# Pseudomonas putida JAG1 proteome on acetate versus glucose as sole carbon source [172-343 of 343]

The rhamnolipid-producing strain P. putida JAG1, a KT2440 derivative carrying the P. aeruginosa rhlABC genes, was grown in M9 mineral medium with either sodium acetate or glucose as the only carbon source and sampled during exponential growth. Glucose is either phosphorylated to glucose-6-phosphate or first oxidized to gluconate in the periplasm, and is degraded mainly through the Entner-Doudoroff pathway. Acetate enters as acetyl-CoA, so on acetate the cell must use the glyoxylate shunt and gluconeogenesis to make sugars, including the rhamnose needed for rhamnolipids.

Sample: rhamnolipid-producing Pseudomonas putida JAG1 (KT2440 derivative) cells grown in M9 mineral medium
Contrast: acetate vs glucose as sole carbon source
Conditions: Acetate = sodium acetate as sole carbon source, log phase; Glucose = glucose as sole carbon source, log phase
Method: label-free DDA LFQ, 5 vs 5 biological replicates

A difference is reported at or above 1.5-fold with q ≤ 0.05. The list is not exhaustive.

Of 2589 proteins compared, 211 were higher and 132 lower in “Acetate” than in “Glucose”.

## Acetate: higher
PP_0897 (Fumarate hydratase class I) [Q88PF3]: 2x, 5/5 agree
gapB (Glyceraldehyde-3-phosphate dehydrogenase) [Q88KZ0]: 1.9x, 5/5 agree
sucA (oxoglutarate dehydrogenase (succinyl-transferring)) [Q88FA9]: 1.9x, 5/5 agree
bkdAA (2-oxoisovalerate dehydrogenase subunit alpha) [Q88EQ2]: 1.9x, 5/5 agree
nudJ (Phosphatase NudJ) [Q88FS0]: 1.9x, 5/5 agree
PP_0334 (Transposase) [Q88R00]: 1.9x, 5/5 agree
nuoL (NADH:ubiquinone oxidoreductase, membrane subunit L) [Q88FG7]: 1.9x, 5/5 agree
pcaB (3-carboxy-cis,cis-muconate cycloisomerase) [Q88N37]: 1.9x, 5/5 agree
PP_4556 (SnoaL-like domain-containing protein) [Q88EB0]: 1.9x, 5/5 agree
mmsA-II (methylmalonate-semialdehyde dehydrogenase (CoA acylating)) [Q88E01]: 1.9x, 5/5 agree
sdhC (Succinate dehydrogenase cytochrome b556 subunit) [Q88FA5]: 1.9x, 5/5 agree
nuoB (NADH-quinone oxidoreductase subunit B) [Q88FH6]: 1.9x, 5/5 agree
prpE (Propionyl-CoA synthetase) [Q88KD9]: 1.9x, 5/5 agree
ansB (Glutaminase-asparaginase) [Q88K39]: 1.9x, 5/5 agree
nuoN (NADH-quinone oxidoreductase subunit N) [Q88FG5]: 1.8x, 5/5 agree
PP_3692 (RecF/RecN/SMC N-terminal domain-containing protein) [Q88GM9]: 1.8x, 5/5 agree
PP_3554 (Acyl-CoA dehydrogenase family protein) [Q88H11]: 1.8x, 5/5 agree
crp (DNA-binding transcriptional dual regulator) [Q88QR4]: 1.8x, 5/5 agree
PP_0596 (Omega-amino acid--pyruvate aminotransferase) [Q88Q98]: 1.8x, 5/5 agree
PP_1164 (Transcriptional regulator, LysR family) [Q88NP3]: 1.8x, 5/5 agree
ybgI (Metal-binding hydrolase-oxidase enzyme) [Q88NB0]: 1.8x, 5/5 agree
nuoM (NADH-quinone oxidoreductase subunit M) [Q88FG6]: 1.8x, 5/5 agree
lpd (Dihydrolipoyl dehydrogenase) [Q88C17]: 1.8x, 5/5 agree
PP_3387 (DUF4123 domain-containing protein) [Q88HH1]: 1.8x, 5/5 agree
PP_4570 (Aspartyl/asparaginy/proline hydroxylase domain-containing protein) [Q88E96]: 1.8x, 5/5 agree
PP_1487 (Tellurite resistance TerB family protein) [Q88MT1]: 1.8x, 5/5 agree
ycfJ (Regulator of flagellation) [Q88PL3]: 1.8x, 5/5 agree
cadA-III (Cadmium translocating P-type ATPase) [Q88CP1]: 1.8x, 5/5 agree
sucB (Dihydrolipoyllysine-residue succinyltransferase component of 2-oxoglutarate dehydrogenase complex) [Q88FB0]: 1.8x, 5/5 agree
frmC (S-formylglutathione hydrolase) [Q88MF4]: 1.8x, 5/5 agree
amaB (aldehyde dehydrogenase (NAD(+))) [Q88CC3]: 1.8x, 5/5 agree
ndh (NADH dehydrogenase) [Q88Q70]: 1.8x, 5/5 agree
prpC (Citrate synthase) [Q88KF5]: 1.7x, 5/5 agree
yliI (Aldose sugar dehydrogenase) [Q88KU1]: 1.7x, 5/5 agree
yhjE (Inner membrane metabolite transport protein YhjE) [Q88MW0]: 1.7x, 5/5 agree
sodA (Superoxide dismutase) [Q88PA4]: 1.7x, 5/5 agree
phr (Deoxyribodipyrimidine photolyase) [Q88PV9]: 1.7x, 5/5 agree
prpB (2-methylisocitrate lyase) [Q88KF6]: 1.7x, 5/5 agree
PP_3801 (Cation ABC transporter, periplasmic cation-binding protein) [Q88GC3]: 1.7x, 5/5 agree
mdh (Probable malate dehydrogenase) [Q88Q44]: 1.7x, 5/5 agree
PP_0309 (4-vinyl reductase 4VR domain-containing protein) [Q88R25]: 1.7x, 5/5 agree
PP_2737 (Oxidoreductase, short-chain dehydrogenase/reductase family) [Q88JB2]: 1.7x, 4/4 agree
atoB (3-oxoadipate CoA-transferase) [Q88I78]: 1.7x, 5/5 agree
hutH (Histidine ammonia-lyase) [Q88CZ7]: 1.7x, 5/5 agree
fumC-I (Fumarate hydratase class II) [Q88PA6]: 1.7x, 5/5 agree
fdhA (Formaldehyde dehydrogenase) [Q88R06]: 1.7x, 5/5 agree
pcaC (4-carboxymuconolactone decarboxylase) [Q88N35]: 1.7x, 5/5 agree
frmA (alcohol dehydrogenase) [Q88MF5]: 1.7x, 5/5 agree
mcpG (Methyl-accepting chemotaxis protein McpG) [Q88N45]: 1.7x, 5/5 agree
nuoE (NADH-quinone oxidoreductase subunit E) [Q88FH4]: 1.7x, 5/5 agree
acnA-II (aconitate hydratase) [Q88KF4]: 1.7x, 5/5 agree
PP_2018 (BNR domain protein) [Q88LB7]: 1.7x, 5/5 agree
sdhD (Succinate dehydrogenase hydrophobic membrane anchor subunit) [Q88FA6]: 1.7x, 5/5 agree
ccoN-II (cytochrome-c oxidase) [Q88F44]: 1.7x, 5/5 agree
PP_3804 (Metal ABC transporter substrate-binding protein) [Q88GC0]: 1.7x, 5/5 agree
PP_2683 (histidine kinase) [Q88JG6]: 1.7x, 5/5 agree
PP_1154 (Sensory box protein) [Q88NQ1]: 1.7x, 4/4 agree
PP_0708 (Betaine-aldehyde dehydrogenase) [Q88PZ0]: 1.7x, 4/4 agree
amaD (D-lysine oxidase) [Q88GX1]: 1.7x, 5/5 agree
calB (Aldehyde dehydrogenase) [Q88CR0]: 1.6x, 5/5 agree
nuoK (NADH-quinone oxidoreductase subunit K) [Q88FG8]: 1.6x, 5/5 agree
bkdB (Dihydrolipoamide acetyltransferase component of pyruvate dehydrogenase complex) [Q88EQ0]: 1.6x, 5/5 agree
prpF (Aconitate isomerase) [Q88KF3]: 1.6x, 5/5 agree
pstB1 (Phosphate import ATP-binding protein PstB 1) [Q88JJ0]: 1.6x, 5/5 agree
PP_1502 (OmpA family protein) [Q88MR7]: 1.6x, 5/5 agree
aspA (Aspartate ammonia-lyase) [Q88C45]: 1.6x, 5/5 agree
ppc (Phosphoenolpyruvate carboxylase) [Q88MR4]: 1.6x, 5/5 agree
PP_1775 (Metallo-beta-lactamase family protein) [Q88M01]: 1.6x, 5/5 agree
rbsA-I (Ribose ABC transporter-ATP-binding subunit) [Q88K37]: 1.6x, 5/5 agree
PP_1313 (Transcriptional regulator, AraC family) [Q88N99]: 1.6x, 5/5 agree
PP_3453 (histidine kinase) [Q88HA7]: 1.6x, 5/5 agree
arcA (Arginine deiminase) [Q88P52]: 1.6x, 5/5 agree
PP_0740 (Transcriptional regulator, MerR family) [Q88PV8]: 1.6x, 5/5 agree
lgt (Phosphatidylglycerol--prolipoprotein diacylglyceryl transferase) [Q88CN8]: 1.6x, 5/5 agree
idh (Isocitrate dehydrogenase) [Q88FS1]: 1.6x, 5/5 agree
fbpA (Iron(III) iron ABC transporter, periplasmic iron-binding protein) [Q88CI5]: 1.6x, 5/5 agree
davB (Tryptophan 2-monooxygenase) [Q88QV1]: 1.6x, 5/5 agree
atoA (3-oxoadipate CoA-transferase) [Q88I79]: 1.6x, 5/5 agree
mmsA-I (methylmalonate-semialdehyde dehydrogenase (CoA acylating)) [Q88Q97]: 1.6x, 5/5 agree
PP_4523 (Agmatinase) [Q88EE2]: 1.6x, 5/5 agree
hpd (4-hydroxyphenylpyruvate dioxygenase) [Q88HC7]: 1.6x, 5/5 agree
PP_2962 (Alcohol dehydrogenase, zinc-containing) [Q88IN7]: 1.6x, 5/5 agree
mccA (Methylcrotonyl-CoA carboxylase biotin-containing subunit alpha) [Q88FM2]: 1.6x, 5/5 agree
mccB (Methylcrotonyl-CoA carboxylase biotin-containing subunit beta) [Q88FM4]: 1.6x, 5/5 agree
gabD-II (Succinate-semialdehyde dehydrogenase (NADP+)) [Q88EN2]: 1.6x, 5/5 agree
PP_0913 (Imelysin-like domain-containing protein) [Q88PD7]: 1.6x, 5/5 agree
gcvP2 (Glycine dehydrogenase (decarboxylating) 2) [Q88CI9]: 1.5x, 5/5 agree
lpdG (Dihydrolipoyl dehydrogenase) [Q88FB1]: 1.5x, 5/5 agree
mmsB (3-hydroxyisobutyrate dehydrogenase) [Q88E02]: 1.5x, 5/5 agree
glgE (Alpha-1,4-glucan:maltose-1-phosphate maltosyltransferase) [Q88FM9]: 1.5x, 5/5 agree
PP_5538 (ABC transporter, substrate-binding protein) [A0A140FW92]: 1.5x, 5/5 agree
tctD (Transcriptional regulatory protein tctD) [Q88MZ8]: 1.5x, 5/5 agree
PP_4540 (Hydrolase, alpha/beta fold family) [Q88EC6]: 1.5x, 5/5 agree
PP_2628 (Uncharacterized ABC transporter ATP-binding protein HI_1051) [Q88JM1]: 1.5x, 5/5 agree
mdeA (L-methionine gamma-lyase) [Q88NA4]: 1.5x, 5/5 agree
PP_2588 (Aminotransferase, class III) [Q88JR1]: 1.5x, 5/5 agree
betA-I (Choline dehydrogenase) [Q88RS3]: 1.5x, 5/5 agree
PP_4881 (Iron ABC transporter, periplasmic iron-binding protein) [Q88DE5]: 1.5x, 5/5 agree
betB (Betaine aldehyde dehydrogenase) [Q88CW7]: 1.5x, 5/5 agree
lpdV (Dihydrolipoyl dehydrogenase) [Q88EP9]: 1.5x, 5/5 agree
gcdH (glutaryl-CoA dehydrogenase (ETF)) [Q88RH2]: 1.5x, 5/5 agree
ycaC-I (Hydrolase) [Q88PY7]: 1.5x, 5/5 agree
gdhA (Glutamate dehydrogenase) [Q88Q23]: 1.5x, 5/5 agree
yqeF (Acetyl-CoA acetyltransferase) [Q88E32]: 1.5x, 5/5 agree
hmgB (fumarylacetoacetase) [Q88E48]: 1.5x, 5/5 agree
PP_1392 (NAD-binding protein) [Q88N24]: 1.5x, 5/5 agree
PP_4780 (Acyl-CoA dehydrogenase) [Q88DP4]: 1.5x, 5/5 agree
ispE (4-diphosphocytidyl-2-C-methyl-D-erythritol kinase) [Q88PX5]: 1.5x, 5/5 agree
arcD-I (Arginine/ornithine antiporter) [Q88P51]: 1.5x, 5/5 agree
phoQ (histidine kinase) [Q88NM0]: 1.5x, 5/5 agree
prlC (oligopeptidase A) [Q88RN3]: 1.5x, 5/5 agree
agmR (Glycerol metabolism activator) [Q88JI4]: 1.5x, 5/5 agree
ivd (Isovaleryl-CoA dehydrogenase, mitochondrial) [Q88FM5]: 1.5x, 5/5 agree
davT (5-aminovalerate aminotransferase DavT) [Q88RB9]: 1.5x, 5/5 agree
dps (DNA-binding stress protein) [Q88NJ7]: 1.5x, 5/5 agree
rbsR (DNA-binding transcriptional repressor) [Q88K35]: 1.5x, 5/5 agree
bkdAB (Branched-chain alpha-keto acid dehydrogenase complex, beta subunit) [Q88EQ1]: 1.5x, 5/5 agree
gbdR (AraC-family transcriptional regulator) [Q88R36]: 1.5x, 5/5 agree
phoP (Two component system DNA-binding transcriptional dual regulator) [Q88NM1]: 1.5x, 5/5 agree
PP_2379 (Cytochrome oxidase biogenesis protein) [Q88KB1]: 1.5x, 5/5 agree
PP_3444 (Glyoxalase family protein) [Q88HB6]: 1.5x, 5/5 agree
hmgC (Maleylacetoacetate isomerase) [Q88E49]: 1.5x, 5/5 agree
cumA (Multicopper oxidase) [Q88P19]: 1.5x, 5/5 agree

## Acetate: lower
PP_0806 (Surface adhesion protein) [Q88PP2]: 1.8x, 5/5 agree
PP_1245 (SH3b domain-containing protein) [Q88NG4]: 1.7x, 5/5 agree
sucC (Succinate--CoA ligase [ADP-forming] subunit beta) [Q88FB2]: 1.7x, 5/5 agree
opgH (Glucans biosynthesis glucosyltransferase H) [Q88D04]: 1.7x, 5/5 agree
braF (High-affinity branched-chain amino acid transport ATP-binding protein BraF) [Q88DG1]: 1.7x, 3/3 agree
PP_5643 (Uncharacterized protein) [A0A140FWJ5]: 1.7x, 5/5 agree
PP_4293 (Nucleoside-specific outer membrane channel protein Tsx) [Q88F07]: 1.7x, 2/2 agree
PP_0804 (Protein secretion ABC efflux system, permease and ATP-binding protein) [Q88PP4]: 1.7x, 5/5 agree
fliS (Flagellar secretion chaperone FliS) [Q88ES8]: 1.7x, 5/5 agree
tolA (Colicin S4 and filamentous phage transport system) [Q88NI6]: 1.7x, 5/5 agree
mucA (Sigma factor AlgU negative regulatory protein) [Q88MZ0]: 1.7x, 5/5 agree
PP_0805 (Outer membrane efflux protein) [Q88PP3]: 1.7x, 5/5 agree
sucD (Succinate--CoA ligase) [Q88FB3]: 1.7x, 5/5 agree
PP_0179 (Efflux transporter) [Q88RF1]: 1.7x, 5/5 agree
ahpF (Alkyl hydroperoxide reductase subunit F) [P0A155]: 1.6x, 3/3 agree
PP_2345 (PepSY domain-containing protein) [Q88KE5]: 1.6x, 5/5 agree
PP_1246 (Uncharacterized protein) [Q88NG3]: 1.6x, 5/5 agree
sbp-II (Sulfate ABC transporter) [Q88CK9]: 1.6x, 5/5 agree
ttgA (Probable efflux pump periplasmic linker TtgA) [Q88N30]: 1.6x, 5/5 agree
PP_4283 (Transcriptional regulator, GntR family) [Q88F16]: 1.6x, 5/5 agree
miaE (tRNA 2-(methylsulfanyl)-N(6)-isopentenyladenosine(37) hydroxylase) [Q88KV1]: 1.6x, 4/4 agree
PP_2673 (Pentapeptide repeat family protein) [Q88JH6]: 1.6x, 5/5 agree
cusF (Probable exported copper efflux protein) [Q88BZ5]: 1.6x, 5/5 agree
ttgC (Probable efflux pump outer membrane protein TtgC) [Q88N32]: 1.6x, 5/5 agree
cobQ (Cobyric acid synthase) [Q88M97]: 1.6x, 5/5 agree
PP_5463 (Uncharacterized protein) [A0A140FW12]: 1.6x, 5/5 agree
PP_1112 (MFS transporter) [Q88NU2]: 1.6x, 5/5 agree
metK (S-adenosylmethionine synthase) [Q88D60]: 1.6x, 5/5 agree
PP_0803 (Membrane fusion protein (MFP) family protein) [Q88PP5]: 1.6x, 5/5 agree
PP_4362 (HPt domain-containing protein) [Q88EU1]: 1.6x, 5/5 agree
nhaP2 (K(+)/H(+) antiporter NhaP2) [Q88CW4]: 1.6x, 4/4 agree
tcyP (Sodium-cystine symporter) [Q88CP9]: 1.6x, 5/5 agree
rpmF (Large ribosomal subunit protein bL32) [Q88LL9]: 1.6x, 5/5 agree
PP_3699 (Uncharacterized protein) [Q88GM2]: 1.6x, 5/5 agree
gcvP1 (Glycine dehydrogenase (decarboxylating) 1) [Q88P65]: 1.6x, 5/5 agree
flhA (Flagellar biosynthesis protein FlhA) [Q88EV8]: 1.6x, 5/5 agree
capB (Cold shock protein CapB) [Q88NV5]: 1.6x, 5/5 agree
PP_5578 (DUF4303 domain-containing protein) [A0A140FWC8]: 1.6x, 5/5 agree
PP_2676 (Periplasmic binding protein) [Q88JH3]: 1.5x, 5/5 agree
PP_3443 (Glyceraldehyde-3-phosphate dehydrogenase) [Q88HB7]: 1.5x, 5/5 agree
PP_5516 (Uncharacterized protein) [A0A140FW71]: 1.5x, 4/4 agree
calA (Coniferyl alcohol dehydrogenase) [Q88K65]: 1.5x, 5/5 agree
ydiJ (D-2-hydroxyglutarate dehydrogenase) [Q88EH0]: 1.5x, 5/5 agree
PP_5489 (Uncharacterized protein) [A0A140FW43]: 1.5x, 5/5 agree
metF (Methylenetetrahydrofolate reductase) [Q88D51]: 1.5x, 5/5 agree
PP_3705 (GAF domain-containing protein) [Q88GL6]: 1.5x, 5/5 agree
uppP (Undecaprenyl-diphosphatase) [Q88IY7]: 1.5x, 4/4 agree
oprD (Basic-amino-acid specific porin OprD) [Q88NK1]: 1.5x, 5/5 agree
PP_3359 (Hydroxycinnamic acid degradation regulator) [Q88HJ7]: 1.5x, 5/5 agree